Title: Pyridoxamine 5'-phosphate

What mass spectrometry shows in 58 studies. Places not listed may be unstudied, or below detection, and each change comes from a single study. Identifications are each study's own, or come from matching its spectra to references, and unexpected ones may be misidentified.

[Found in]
- blood plasma (Homo sapiens): 6 studies
- gastrocnemius muscle (Mus musculus): 4 studies
- liver (Mus musculus): 4 studies
- kidney (Mus musculus): 3 studies
- skeletal muscle (Bos taurus): 2 studies
- liver (Homo sapiens): 2 studies
- cerebrospinal fluid (Homo sapiens): 2 studies
- A375 cells (Homo sapiens): 2 studies
- blood plasma (Mus musculus): 2 studies
- heart (Mus musculus): 2 studies
- hippocampus (Mus musculus): 2 studies
- liver (Rattus norvegicus): 2 studies
- right ventricle (Rattus norvegicus): 2 studies
- whole animal (Caenorhabditis elegans): 1 study
- cultured cells (Escherichia coli): 1 study
- platelets (Homo sapiens): 1 study
- MCF7 cells (Homo sapiens): 1 study
- fallopian tube epithelial cells (Homo sapiens): 1 study
- ovarian cancer cells (Homo sapiens): 1 study
- blood serum (Homo sapiens): 1 study
- CD8 CAR-T cells (Homo sapiens): 1 study
- blood (Homo sapiens): 1 study
- A375-VR cells (Homo sapiens): 1 study
- IMR-90 cells (Homo sapiens): 1 study
- cecal contents (Mesocricetus auratus): 1 study
- feces (Mus musculus with Clostridia): 1 study
- brown adipose tissue (Mus musculus): 1 study
- red blood cells (Mus musculus): 1 study
- feces (Mus musculus): 1 study
- brain (Mus musculus): 1 study
- lung (Mus musculus): 1 study
- skeletal muscle (tibialis anterior) (Mus musculus): 1 study
- spleen B cells (Mus musculus): 1 study
- cecal contents (Mus musculus): 1 study
- blood serum (Mus musculus): 1 study
- cultured kidney cells (Mus musculus): 1 study
- colon mucosa (Mus musculus): 1 study
- cortex (Mus musculus): 1 study
- spleen (Mus musculus): 1 study
- extensor digitorum longus muscle (Mus musculus): 1 study
- soleus muscle (Mus musculus): 1 study
- 3T3-L1 cells (Mus musculus): 1 study
- skeletal muscle (Oryctolagus cuniculus): 1 study
- rumen fluid (Ovis aries): 1 study
- cultured cells (Porphyromonas gingivalis): 1 study
- hippocampus (Rattus norvegicus): 1 study
- cultured cells (Salmonella enterica): 1 study
- cecal contents (microbial community with Mus musculus): 1 study
- feces (microbial community with Mus musculus): 1 study

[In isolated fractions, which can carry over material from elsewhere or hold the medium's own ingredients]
- culture medium (Homo sapiens): 1 study

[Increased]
- 400 µM H2O2 (30 min) vs untreated — Salmonella enterica cells grown in MOPS-glucose minimal medium — 1.6-fold (n=5)
- Clostridia consortium colonization vs germ-free — feces of germ-free C57BL/6 mice — quantified only in Clostridia (n=4)
- 8 Gy irradiation vs not irradiated, after saline infusion — red blood cells of mice — 2.3-fold (n=4)
- 10 Gy irradiation vs not irradiated, after saline infusion — red blood cells of mice — 2.7-fold (n=4)
- 42 days of cold storage vs 1 day — leukodepleted packed red blood cells from healthy adult donors in ACD-A/AS-3 additive solution, cold-stored — quantified only in day 42 (n=6)

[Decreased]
- streptomycin treatment vs untreated — cecal contents of adult C57BL/6 mice — 4.1-fold (n=4)
- intrahepatic cholangiocarcinoma tumor vs surrounding non-tumor tissue — liver tissue of patients with intrahepatic cholangiocarcinoma — 5.5-fold (n=6)
- pasture-finished vs grain-finished — cooked pectoralis profundus muscle of Black Angus cattle — 2.1-fold (n=18)